== LOC100810722 – Uncharacterized protein in Glycine max ==

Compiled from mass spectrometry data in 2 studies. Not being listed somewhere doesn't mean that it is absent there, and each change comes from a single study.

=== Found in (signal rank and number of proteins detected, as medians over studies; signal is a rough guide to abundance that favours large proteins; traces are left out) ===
• root | no. 3100 of 5500 (1 study)
• alternative protein food | no. 2900 of 4300 (1 study)

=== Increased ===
• flooding (2 days) vs non-flooded, in wild type — roots including hypocotyl of 4-day-old soybean seedlings, cultivar Enrei — 1.6x (n=3)
• flooding (2 days) vs non-flooded, in mutant line — roots including hypocotyl of 4-day-old soybean seedlings, flooding-tolerant mutant line — 1.5x (n=3)